# CAR 15:0

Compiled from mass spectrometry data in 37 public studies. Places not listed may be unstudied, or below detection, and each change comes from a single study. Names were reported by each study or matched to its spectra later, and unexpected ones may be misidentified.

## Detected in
• blood plasma (Mus musculus) | 6 studies
• skeletal muscle (Mus musculus) | 3 studies
• heart (Mus musculus) | 3 studies
• blood plasma (Homo sapiens) | 2 studies
• liver (Mus musculus) | 2 studies
• bone marrow-derived macrophages (Mus musculus) | 2 studies
• blood plasma (Rattus norvegicus) | 2 studies
• embryo (Caenorhabditis elegans) | 1 study
• larva (Danio rerio) | 1 study
• skeletal muscle (Danio rerio) | 1 study
• embryo (Danio rerio) | 1 study
• fibroblasts (Homo sapiens) | 1 study
• subcutaneous adipose tissue (Homo sapiens) | 1 study
• visceral adipose tissue (Homo sapiens) | 1 study
• superior frontal grey matter (Homo sapiens) | 1 study
• superior frontal white matter (Homo sapiens) | 1 study
• superior parietal grey matter (Homo sapiens) | 1 study
• superior parietal white matter (Homo sapiens) | 1 study
• blood serum (Homo sapiens) | 1 study
• BT-474 cells (Homo sapiens) | 1 study
• CAL-120 cells (Homo sapiens) | 1 study
• HCC1806 cells (Homo sapiens) | 1 study
• Hs 578T cells (Homo sapiens) | 1 study
• MCF7 cells (Homo sapiens) | 1 study
• MDA-MB-231 cells (Homo sapiens) | 1 study
• MDA-MB-468 cells (Homo sapiens) | 1 study
• SUM159PT cells (Homo sapiens) | 1 study
• blood (Homo sapiens) | 1 study
• liver (Macaca fascicularis) | 1 study
• hepatic portal vein serum (Macaca fascicularis) | 1 study
• epididymal adipose tissue (Mus musculus) | 1 study
• cerebral cortex (Mus musculus) | 1 study
• small intestine contents (Mus musculus) | 1 study
• soft tissue sarcoma (Mus musculus) | 1 study
• peripheral blood mononuclear cells (Mus musculus) | 1 study
• spleen macrophages (Mus musculus) | 1 study
• liver macrophages (Mus musculus) | 1 study
• small intestine (Mus musculus) | 1 study
• kidney (Mus musculus) | 1 study
• lung (Mus musculus) | 1 study
• brain (Mus musculus) | 1 study
• CD8+ T cells (Mus musculus) | 1 study
• extensor digitorum longus muscle (Mus musculus) | 1 study
• soleus muscle (Mus musculus) | 1 study
• blood serum (Mus musculus) | 1 study
• blood serum (Rattus norvegicus) | 1 study
• heart (Rattus norvegicus) | 1 study
• liver (Rattus norvegicus) | 1 study

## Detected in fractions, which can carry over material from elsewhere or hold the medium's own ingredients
• kidney cortex, mitochondria (Rattus norvegicus) | 1 study

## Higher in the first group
• streptozotocin-induced diabetes (16 weeks) vs non-diabetic vehicle, in blood plasma of adult male FVB/NJ mice: 1.6-fold (n=6)
• immediately after race walk vs before race walk, in serum of male student race-walking athletes: 2.6-fold (n=19)
• JX06 vs no JX06, both LPS-primed and ATP-stimulated, in bone marrow-derived macrophages from mice, cultured with L929-conditioned medium: 2.1-fold (n=4)
• LPS plus IFNγ vs untreated, in bone marrow-derived macrophages from mice: 3.1-fold (n=4)
• Fasnall (15 min) vs control, in liver of adult female NSG mice: 1.9-fold (n=3)
• Fasnall (1 h) vs control, in liver of adult female NSG mice: 1.9-fold (n=3)
• Fasnall (6 h) vs control, in liver of adult female NSG mice: 2.6-fold (n=3)
• Berkeley sickle cell disease vs wild type, in CD11b-positive macrophages isolated from spleen of female mice: 2-fold (n=10)

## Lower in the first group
• high-fat diet vs normal diet, in serum of 6-week-old female CB-17 SCID mice: 2-fold (n=5)
• 5 uM TVB-2640 (24 h) vs DMSO control, in human BT-474 breast cancer cells: 2.5-fold (n=3)
• 5 uM TVB-3166 (24 h) vs DMSO control, in human BT-474 breast cancer cells: 3.6-fold (n=3)
• phosphoethanolamine (3 days) vs control medium, in activated OT-I CD8+ T cells from mice expanded in culture: 1.8-fold (n=5)
• phosphoethanolamine (5 days) vs control medium, in activated OT-I CD8+ T cells from mice expanded in culture: 2.4-fold (n=5)
• 5 days low serum vs standard culture, patient fibroblasts, in cultured human fibroblasts from patients: 2-fold (n=7)